Polar metabolites in human K562 cells cultured in 2000 nM folic acid

K562 is a human chronic myeloid leukaemia cell line with erythroid features, often used to model red-cell precursors. Here the cells were grown for 48 hours in RPMI medium with 2000 nM folic acid, a folate-replete condition. Washed cell pellets were then extracted with 80% methanol and profiled by HILIC LC-MS.

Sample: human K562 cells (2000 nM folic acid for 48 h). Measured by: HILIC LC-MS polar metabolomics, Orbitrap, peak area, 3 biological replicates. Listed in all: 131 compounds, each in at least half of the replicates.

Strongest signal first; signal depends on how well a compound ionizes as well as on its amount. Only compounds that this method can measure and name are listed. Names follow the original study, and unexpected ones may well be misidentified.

Phosphocholine
Glycerophosphocholine
Proline
Glutathione
Glutamine
Creatine
Methylnicotinamide
Arginine
Pantothenic acid
Malic acid
Isocitric acid
Citric acid
Lactic acid
Isoleucine
Glutamic acid
Leucine
ATP
Histidine
myo-Inositol
Betaine
NAD+
S-Adenosylmethionine
Glyceric acid
Glutathione disulfide
UTP
5'-Methylthioadenosine
Tyrosine
Pyridoxine
Carnitine
Taurine
Aspartic acid
Asparagine
Valine
Nicotinamide
Fumaric acid
Cystathionine
Threonine
CAR 2:0
CAR 5:0
Phenylalanine
Fructose 6-phosphate or Glucose 1-phosphate
Tryptophan
Hydroxyproline or 5-Aminolevulinic acid
Methionine sulfoxide
Phosphocreatine
UDP-N-acetylglucosamine
3-Phosphoglyceric acid
CTP
ADP
Glucose 6-phosphate
Alanine
GTP
Argininosuccinic acid
Palmitic acid
2-Oxoglutaric acid
2-Hydroxyglutaric acid
CAR 3:0
cis-Aconitic acid
Lipoic acid
Itaconic acid
3-Methyl-2-oxopentanoic acid
Succinic acid
beta-Alanine
N-Formylmethionine
NADH
AICAR
6-Phosphogluconic acid
Dihydroxyacetone phosphate
Pyridoxal
AMP
Sedoheptulose 7-phosphate
Acetyl-CoA
Lysine
Phosphoenolpyruvic acid
S-Adenosylhomocysteine
N-Acetylglutamine
ADMA
CAR 4:0
NADP+
UDP
dTTP
Fructose 1,6-bisphosphate
Serine
Glycine
Coenzyme A
dATP
Deoxycytidine
N-Acetylglycine
N-Acetylglutamic acid
Phosphoethanolamine
GDP
Glycerol 3-phosphate
Ornithine
Glycineamide ribonucleotide
Citrulline
Succinyl-CoA
Hypotaurine
FAD
Creatinine
Kynurenine
UMP
Indolelactic acid
cAMP
dCTP
Urocanic acid
CDP
Carbamoylaspartic acid
Cytidine
GMP
CDP-choline
N-Acetylserine
2-Oxoisovaleric acid
N-Acetylmethionine
N-Acetylphenylalanine
Orotic acid
Ribose 1-phosphate
Malonyl-CoA
IMP
Guanine
Cystine
Erythrose 4-phosphate
Sorbitol
Hypoxanthine
Pseudouridine
dTMP
CMP
Guanosine
N-Acetylcysteine
Inosine
ADP-ribose
4-Hydroxyphenylpyruvic acid

Choline head-group metabolites lead the list, with phosphocholine well ahead of glycerophosphocholine, followed by proline, glutathione and glutamine. Peak areas depend on how well each compound ionises, so ranks across different compounds are only approximate. The feature labelled hydroxyproline or 5-aminolevulinic acid cannot distinguish these two compounds.